FA 20:2

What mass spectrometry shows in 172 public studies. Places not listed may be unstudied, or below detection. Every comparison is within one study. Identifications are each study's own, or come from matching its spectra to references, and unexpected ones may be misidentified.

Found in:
* blood plasma (Homo sapiens): 32 studies
* blood serum (Homo sapiens): 14 studies
* blood serum (Mus musculus): 12 studies
* blood plasma (Mus musculus): 9 studies
* liver (Mus musculus): 8 studies
* feces (Homo sapiens): 5 studies
* blood plasma (Rattus norvegicus): 5 studies
* feces (Mus musculus): 4 studies
* liver (Homo sapiens): 3 studies
* heart (Mus musculus): 3 studies
* skeletal muscle (Mus musculus): 3 studies
* retina (Mus musculus): 3 studies
* lung (Mus musculus): 3 studies
* cecal contents (Mus musculus): 3 studies
* cerebral cortex (Mus musculus): 3 studies
* skeletal muscle (Bos taurus): 2 studies
* Huh-7 Lok cells (Homo sapiens): 2 studies
* urine (Homo sapiens): 2 studies
* umbilical cord blood plasma (Homo sapiens): 2 studies
* brain (Mus musculus): 2 studies
* ear skin (Mus musculus): 2 studies
* kidney (Mus musculus): 2 studies
* sciatic nerve (Mus musculus): 2 studies
* basal ganglia (Mus musculus): 2 studies
* cerebellum (Mus musculus): 2 studies
* hippocampus (Mus musculus): 2 studies
* hypothalamus (Mus musculus): 2 studies
* medulla (Mus musculus): 2 studies
* midbrain (Mus musculus): 2 studies
* olfactory bulb (Mus musculus): 2 studies
* pons (Mus musculus): 2 studies
* thalamus (Mus musculus): 2 studies
* colon contents (Mus musculus): 2 studies
* liver (Rattus norvegicus): 2 studies
* right ventricle (Rattus norvegicus): 2 studies
* feces (microbial community with Homo sapiens): 2 studies
* eggs (Aedes albopictus): 1 study
* edible part (Allium cepa): 1 study
* edible part (Allium sativum): 1 study
* bulb (Allium sativum): 1 study
* aerial parts (Arabidopsis thaliana): 1 study
* follicular fluid (Bos taurus): 1 study
* blood serum (Bos taurus): 1 study
* whole animal (Caenorhabditis elegans): 1 study
* MDCK cells (Canis lupus familiaris): 1 study
* 1771 cells (Canis lupus familiaris): 1 study
* Abram cells (Canis lupus familiaris): 1 study
* Angus cells (Canis lupus familiaris): 1 study
* CML10C2 cells (Canis lupus familiaris): 1 study
* CMT12 cells (Canis lupus familiaris): 1 study
* CMT27 cells (Canis lupus familiaris): 1 study
* CTAC cells (Canis lupus familiaris): 1 study
* Cindy-HSA cells (Canis lupus familiaris): 1 study
* Gracie cells (Canis lupus familiaris): 1 study
* Moresco cells (Canis lupus familiaris): 1 study
* OS24 cells (Canis lupus familiaris): 1 study
* OSA8 cells (Canis lupus familiaris): 1 study
* PARKS cells (Canis lupus familiaris): 1 study
* SB cells (Canis lupus familiaris): 1 study
* Tyler2 cells (Canis lupus familiaris): 1 study
* Yamane cells (Canis lupus familiaris): 1 study
* edible part (Capsicum annuum): 1 study
* mother bulb (Corydalis yanhusuo): 1 study
* son bulb (Corydalis yanhusuo): 1 study
* larva (Danio rerio): 1 study
* edible part (Daucus carota): 1 study
* head (Drosophila melanogaster): 1 study
* fruit (Eriobotrya japonica): 1 study
* fruit (Fragaria x ananassa): 1 study
* edible part (Glycine max): 1 study
* whole body (Haemonchus contortus): 1 study
* HEK293 cells (Homo sapiens): 1 study
* scalp (Homo sapiens): 1 study
* kidney (Homo sapiens): 1 study
* white adipose tissue (Homo sapiens): 1 study
* Huh7 cells (Homo sapiens): 1 study
* subcutaneous adipose tissue (Homo sapiens): 1 study
* GSC 8-11 cells (Homo sapiens): 1 study
* pancreatic cyst fluid (Homo sapiens): 1 study
* skeletal muscle (Homo sapiens): 1 study
* muscle (Homo sapiens): 1 study
* K562 cells (Homo sapiens): 1 study
* iPSC-derived cardiomyocytes (Homo sapiens): 1 study
* blood serum (Homo sapiens with Plasmodium falciparum): 1 study
* jejunum lumen (Homo sapiens): 1 study
* melanoma xenograft tumor (Homo sapiens with Mus musculus): 1 study
* hepatocytes (Homo sapiens): 1 study
* cord blood plasma (Homo sapiens): 1 study
* HOG cells (Homo sapiens): 1 study
* saliva (Homo sapiens): 1 study
* intestinal lumen (Homo sapiens): 1 study
* stool (Homo sapiens): 1 study
* neutrophils (Homo sapiens): 1 study
* fallopian tube epithelial cells (Homo sapiens): 1 study
* ovarian cancer cells (Homo sapiens): 1 study
* left ventricle (Homo sapiens): 1 study
* A549 cells (Homo sapiens): 1 study
* A549 cells (Homo sapiens with Rickettsia parkeri): 1 study
* amniotic fluid (Homo sapiens): 1 study
* red blood cells (Homo sapiens): 1 study
* colorectal tumor (Homo sapiens): 1 study
* blood (Homo sapiens): 1 study
* mammary epithelial stem-like cells (Homo sapiens): 1 study
* HT-1080 cells (Homo sapiens): 1 study
* edible part (Lactuca sativa): 1 study
* leaf (Lactuca sativa): 1 study
* liver (Macaca fascicularis): 1 study
* blood serum (Macaca fascicularis): 1 study
* hepatic portal vein serum (Macaca fascicularis): 1 study
* brain (Mesocricetus auratus): 1 study
* juvenile whole animal (Metacarcinus magister): 1 study
* whole animal (Metacarcinus magister): 1 study
* adrenal gland (Mus musculus): 1 study
* brown adipose tissue (Mus musculus): 1 study
* eye (Mus musculus): 1 study
* small intestine (Mus musculus): 1 study
* testis (Mus musculus): 1 study
* white adipose tissue (Mus musculus): 1 study
* hindbrain (Mus musculus): 1 study
* gastric corpus (Mus musculus): 1 study
* dorsal root ganglion (Mus musculus): 1 study
* cecal contents (Mus musculus with Clostridioides difficile): 1 study
* epididymal adipose tissue (Mus musculus): 1 study
* blood (Mus musculus): 1 study
* kidney cortex (Mus musculus): 1 study
* bone marrow-derived macrophages (Mus musculus): 1 study
* small intestine contents (Mus musculus): 1 study
* blood plasma (Mus musculus with Plasmodium chabaudi): 1 study
* lung airways (Mus musculus): 1 study
* cecum (Mus musculus with Escherichia coli): 1 study
* cecum (Mus musculus): 1 study
* tumor-infiltrating neutrophils (Mus musculus): 1 study
* blood serum (Mus musculus with Toxoplasma gondii): 1 study
* cultured kidney cells (Mus musculus): 1 study
* lung (Mus musculus with Mycobacterium tuberculosis): 1 study
* colon mucosa (Mus musculus): 1 study
* inguinal adipose tissue (Mus musculus): 1 study
* perigonadal adipose tissue (Mus musculus): 1 study
* proximal small intestine contents (Mus musculus): 1 study
* mid small intestine contents (Mus musculus): 1 study
* distal small intestine contents (Mus musculus): 1 study
* heart ventricle (Mus musculus): 1 study
* MC38 tumor (Mus musculus): 1 study
* liver tumor (Mus musculus): 1 study
* extensor digitorum longus muscle (Mus musculus): 1 study
* soleus muscle (Mus musculus): 1 study
* gastrocnemius muscle (Mus musculus): 1 study
* CD8+ T cells (Mus musculus): 1 study
* edible part (Musa acuminata): 1 study
* spleen (Myotis lucifugus): 1 study
* spleen (Myotis lucifugus with Pseudogymnoascus destructans): 1 study
* edible part (Ocimum basilicum): 1 study
* leaf (Ocimum basilicum): 1 study
* edible part (Olea europaea): 1 study
* aerial parts (Oryza sativa): 1 study
* edible part (Phaseolus vulgaris): 1 study
* fruit (Phoenix dactylifera): 1 study
* edible part (Prunus persica): 1 study
* distal colon (Rattus norvegicus): 1 study
* colon (Rattus norvegicus): 1 study
* intestinal neoplasm (Rattus norvegicus): 1 study
* hippocampus (Rattus norvegicus): 1 study
* lung (Rattus norvegicus): 1 study
* brown adipose tissue (Rattus norvegicus): 1 study
* white adipose tissue (Rattus norvegicus): 1 study
* kidney (Rattus norvegicus): 1 study
* heart (Rattus norvegicus): 1 study
* adult female worms (Schistosoma mansoni): 1 study
* edible part (Solanum lycopersicum): 1 study
* aerial parts (Solanum melongena): 1 study
* edible part (Spinacia oleracea): 1 study
* cultured cells (Trypanosoma brucei brucei): 1 study
* optic tectum (Xenopus laevis): 1 study
* edible part (Zea mays): 1 study

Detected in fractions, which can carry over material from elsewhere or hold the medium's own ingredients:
* gastric corpus, isolated glands (Mus musculus): 1 study
* heart, mitochondria (Mus musculus): 1 study
* gastrocnemius muscle, mitochondria (Rattus norvegicus): 1 study
* kidney cortex, mitochondria (Rattus norvegicus): 1 study

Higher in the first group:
* ascorbate vs no ascorbate (24 h), in unpaired adult female Schistosoma mansoni worms cultured in vitro: 2.2x (n=5)
* high-dose glucagon vs placebo, both at 71 h of infusion, in blood plasma of healthy adults with overweight or obesity: 1.5x (n=10)
* delivery vs first trimester, in maternal blood plasma from pregnant women: 1.9x (n=56)
* delivery vs first trimester, in plasma of pregnant women: 2.1x (n=44)
* high-fat diet vs low-fat control diet, after meal, in blood plasma of rats fed a high-fat diet vs blood plasma of rats fed a low-fat control diet: 2.9x (n=10)
* diabetic kidney disease vs healthy control, in blood plasma of adult human donors: 1.8x (n=15)
* 3 h after moderate-intensity exercise vs before exercise, in blood plasma of untrained adult men in the moderate-intensity exercise arm: 5.6x (n=9)
* 3 h after sprint-interval exercise vs before exercise, in blood plasma of untrained adult men in the sprint-interval exercise arm: 3x (n=10)
* secondary progressive MS vs benign MS, in serum of patients with multiple sclerosis: 1.5x (n=13)
* high-fat high-sugar diet vs chow diet control, in peripheral blood serum of aged male cynomolgus macaques: 5.2x (n=3)
* offspring high-fat diet vs control diet, mothers on control diet, in serum of adult male C57BL/6J mice: 2.2x (n=7)
* high fat diet vs control diet, in wild-type mice, in serum of 250-day-old female mice: 1.7x (n=6)
* immediately after race walking vs before exercise, in serum of male student race walkers: 2.2x (n=19)
* immediately after race walk vs before race walk, in serum of male student race-walking athletes: 2.1x (n=19)
* STZ plus high-fat diet (STAM) vs control at 7 weeks of age, in serum of male C57BL/6 STAM-model mice at 7 weeks of age: 2x (n=5)
* high-fat diet vs normal diet, in serum of 6-week-old female CB-17 SCID mice: 1.7x (n=5)
* cholelithiasis with Liver Qi Stagnation syndrome vs healthy, in serum of adults with cholelithiasis vs serum of adults: 1.5x (n=30)
* cholelithiasis with Liver-Gallbladder Damp-Heat syndrome vs healthy, in serum of adults with cholelithiasis vs serum of adults: 1.9x (n=28)
* acetylated LDL preload vs untreated, in bone marrow-derived macrophages from male C57BL/6J mice: 1.9x (n=4)
* TLR3 ligand (48 h) vs untreated, in bone marrow-derived macrophages from C57BL/6J mice: 1.6x (n=4)
* TLR3 ligand vs untreated, in bone marrow-derived macrophages from C57BL/6J mice, wild-type: 1.5x (n=4)
* TLR4 ligand vs untreated, in bone marrow-derived macrophages from C57BL/6J mice, wild-type: 1.9x (n=4)
* TLR4 ligand plus interferon-gamma vs untreated, in bone marrow-derived macrophages from C57BL/6J mice, wild-type: 1.6x (n=4)
* Fads2 knockout vs wild type, in brain of 8-10 week old male C57BL/6J mice: 2.8x (n=3)
* G6pd knockout vs G6pd control, in activated splenic naive CD8+ T cells from male C57BL/6J mice, cultured with anti-CD3, anti-CD28 and IL-2 for 24 h: 3.9x (n=3)
* Pgd knockout vs Pgd flox/flox control, in activated splenic CD8+ T cells from mice, cultured 24 h with anti-CD3, anti-CD28 and IL-2: 1.5x (n=3)
* 30 h after C. difficile challenge vs before challenge, in cecal content of cefoperazone-treated adult C57BL/6 mice: 2.7x (n=7)
* AOM vs control, in colon of rats: 2x (n=3)
* MIPS15 (1 µM, 5 h) vs DMSO, in cultured bloodstream-form Trypanosoma brucei brucei strain 427 cells: 2x (n=4)
* Spade vs wild type at 10 weeks, in ear skin of mice at 10 weeks of age: 4.1x (n=3)
* colorectal adenoma vs healthy controls, in human feces: 2.3x (n=30)
* fatty acid-enriched medium vs untreated, in cultured primary human hepatocytes: 3x (n=4)
* 1000 nM methotrexate (24 h) vs vehicle, in human K562 cells: 4.2x (n=10)
* Fads2 knockout vs wild type, in liver of 8-10 week old male C57BL/6J mice: 2.5x (n=3)
* TCDF vs control in wild-type mice, in liver of adult male C57BL/6J wild-type mice: 1.9x (n=4)
* acute 1% CCl4 vs olive oil control, in liver of adult male mice: 1.6x (n=6)
* acute 5% CCl4 vs olive oil control, in liver of adult male mice: 1.9x (n=6)
* long-chain triglyceride ketogenic diet vs control diet, in A375 human melanoma xenograft tumors in mice: 3.1x (n=12)
* LCT-MCT ketogenic diet vs control diet, in A375 human melanoma xenograft tumors in mice: 2.1x (n=10)
* db/db diabetic vs db/m control, in sciatic nerve of mice: 1.5x (n=10)
* high-fat diet vs control diet, at 16 weeks, in sciatic nerve of male C57BL/6 mice: 1.6x (n=10)
* high-fat diet vs control diet, at 24 weeks, in sciatic nerve of male C57BL/6 mice: 2.4x (n=9)
* Fads2 knockout vs wild type, in testis of 8-10 week old male C57BL/6J mice: 6.8x (n=3)
* linoleic acid vs untreated, FADS2 knockout cells, in mitochondria isolated from human U2OS cells: 2.2x (n=4)
* fasting for 4 hours vs fed ad libitum, in whole Caenorhabditis elegans worms: 2.3x (n=3)

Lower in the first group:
* low-dose glucagon infusion 4 h vs before infusion, in blood plasma of healthy adults with overweight or obesity: 1.9x (n=11)
* high-dose glucagon infusion 4 h vs before infusion, in blood plasma of healthy adults with overweight or obesity: 2.6x (n=10)
* long-chain triglyceride ketogenic diet vs control diet, in plasma of mice bearing A375 human melanoma xenografts: 2.4x (n=11)
* LCT-MCT ketogenic diet vs control diet, in plasma of mice bearing A375 human melanoma xenografts: 1.9x (n=10)
* LCT-MCT ketogenic diet vs control diet, in plasma of mice bearing WM3000 human melanoma xenografts: 1.6x (n=12)
* LCT-MCT ketogenic diet vs control diet, in plasma of mice bearing WM3311 human melanoma xenografts: 1.9x (n=10)
* EPA-FFA vs control diet, in blood plasma of male F344 Pirc rats: 2.1x (n=7)
* low-dose TP-252 vs control diet, in blood plasma of male F344 Pirc rats: 1.7x (n=7)
* high-dose TP-252 vs control diet, in blood plasma of male F344 Pirc rats: 3.9x (n=7)
* high-dose TP-252 plus naproxen vs control diet, in blood plasma of male F344 Pirc rats: 3.3x (n=7)
* after meal vs before meal, control low-fat diet, in blood plasma of rats fed a low-fat control diet: 2x (n=10)
* Alport syndrome vs diabetic kidney disease, in blood plasma of adult human donors: 1.5x (n=15)
* amoxicillin vs vehicle, in luminal contents of the cecum of C57BL/6 mice: 2.2x (n=6)
* 16 weeks vs 3 weeks old, in cerebellum of male and female C57BL/6NCrl mice: 1.9x (n=16)
* fish oil vs control, in colon of rats: 1.8x (n=3)
* fish oil vs no fish oil, both with AOM, in colon of rats: 1.7x (n=3)
* EPA-FFA vs control diet, in tumor-adjacent normal colon of male F344 Pirc rats: 2.6x (n=7)
* vegan diet vs omnivore diet, in stool of healthy adult volunteers: 1.5x (n=8)
* high-cellulose purified diet with 8% inulin vs low-fiber purified diet, both with anti-PD-1, in feces of female C57BL/6J mice bearing subcutaneous tumors: 3.2x (n=6)
* transverse aortic constriction vs sham, in Pla2g6 wild-type mice, in hearts of adult male C57BL/6J mice: 1.6x (n=4)
* ndufs2-/- vs wild type, in whole 7-day-old zebrafish larvae: 8.9x (n=3)
* LCT-MCT ketogenic diet vs control diet, in WM3000 human melanoma xenograft tumors in mice: 2.3x (n=12)
* high cholesterol/high fat diet vs normal diet, both wild type, in thioglycollate-elicited peritoneal macrophages of male mice: 2.8x (n=9)
* high cholesterol/high fat diet vs normal diet, both Ldlr knockout, in thioglycollate-elicited peritoneal macrophages of male mice: 2.8x (n=9)
* monocrotaline with vehicle vs control, in right ventricular free wall of adult male rats: 1.5x (n=10)
* diet reversal to 10% fat vs continued high-fat diet, both with streptozotocin, at 24 weeks, in sciatic nerve of male C57BL/6 mice: 1.7x (n=10)
* mdx/mTR vs wild type, in tibialis anterior muscle of mice: 1.8x (n=6)

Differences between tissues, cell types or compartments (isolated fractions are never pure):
* cord blood vs first trimester maternal plasma, in Homo sapiens: 2.2x higher (n=44)